**Argininosuccinate lyase (asl) in Danio rerio**

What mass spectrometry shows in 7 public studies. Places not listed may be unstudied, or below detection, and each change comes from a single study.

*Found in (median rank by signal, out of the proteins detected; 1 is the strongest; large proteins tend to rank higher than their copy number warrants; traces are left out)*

- sperm [#770 of 4700 (1 study)]
- embryo [#820 of 3800 (1 study)]
- eye [#820 of 2700 (1 study)]
- atrium [#2300 of 5300 (1 study)]
- PAC2 cells [#2700 of 6400 (1 study)]
- ventricle [#2500 of 5000 (1 study)]
- larval trunk [#3000 of 5700 (1 study)]

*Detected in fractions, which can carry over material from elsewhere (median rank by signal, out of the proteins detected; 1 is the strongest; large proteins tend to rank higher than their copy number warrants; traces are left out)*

- lens, cortex [#300 of 1600 (1 study)]
- lens, nucleus [#350 of 1500 (1 study)]